Sus scrofa RPLP2 (60S acidic ribosomal protein P2) [Q29315]

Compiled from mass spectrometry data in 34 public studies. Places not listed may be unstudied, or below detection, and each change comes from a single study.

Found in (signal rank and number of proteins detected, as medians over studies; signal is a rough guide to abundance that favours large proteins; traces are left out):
pancreas: #60 of 6500 (2 studies, 42 to 78)
pancreatic ductal organoids: #74 of 8300 (1 study)
airway leukocytes: #120 of 2400 (1 study)
skeletal muscle: #70 of 780 (1 study)
peripheral blood mononuclear cells: #140 of 2800 (1 study)
articular cartilage: #66 of 520 (1 study)
proximal colon: #190 of 3500 (1 study)
distal colon: #190 of 3200 (1 study)
jejunum (Sus scrofa domesticus with Porcine epidemic diarrhea virus): #130 of 1300 (1 study)
left atrium: #300 of 5200 (1 study)
endometrium: #310 of 5100 (1 study)
left ventricle: #320 of 5000 (1 study)
glomerulus: #170 of 1400 (1 study)
lung lower lobe: #260 of 3200 (1 study)
lung upper lobe: #250 of 2900 (1 study)
right ventricle: #330 of 5000 (1 study)
duodenum: #280 of 3500 (1 study)
right atrium: #340 of 5200 (1 study)
jejunum: #210 of 1300 (1 study)
granulosa cells: #400 of 3700 (2 studies, 340 to 460)
cecum: #410 of 3500 (1 study)
lung: #390 of 2800 (2 studies, 380 to 400)
lung: #540 of 4200 (2 studies, 150 to 930)
breast: #410 of 2200 (1 study)
heart: #430 of 2400 (1 study)
liver: #570 of 3700 (2 studies, 110 to 1000)
fermented sausage (Sus scrofa with Lactococcus lactis): #430 of 1900 (1 study)
heart left ventricle: #500 of 2400 (2 studies, 460 to 550)
anterior pituitary cells: #830 of 6400 (1 study)
cerebral cortex: #720 of 4600 (1 study)
skeletal muscle: #500 of 1900 (2 studies, 340 to 660)
oocytes: #500 of 1700 (1 study)
ileum: #840 of 3300 (1 study)
caudate nucleus: #1100 of 5100 (1 study)
jejunum: #930 of 3500 (1 study)
sperm: #1100 of 1800 (1 study)

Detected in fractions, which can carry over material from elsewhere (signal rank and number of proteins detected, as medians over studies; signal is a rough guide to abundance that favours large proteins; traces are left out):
liver, microsomes: #39 of 1000 (2 studies, 31 to 47)
liver, microsomes: #67 of 1600 (1 study)
small intestine, extracellular matrix: #96 of 700 (1 study)
artery, decellularized extracellular matrix: #560 of 2400 (1 study)

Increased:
liver microsomes of Göttingen minipigs; postnatal day 7 vs adult: 1.7× (n=4)
liver microsomes of Göttingen minipigs; postnatal day 3 vs adult: 1.9× (n=4)
liver microsomes of Göttingen minipigs; postnatal day 1 vs adult: 1.9× (n=4)
liver microsomes of Göttingen minipigs; gestational day 108 vs adult: 1.8× (n=4)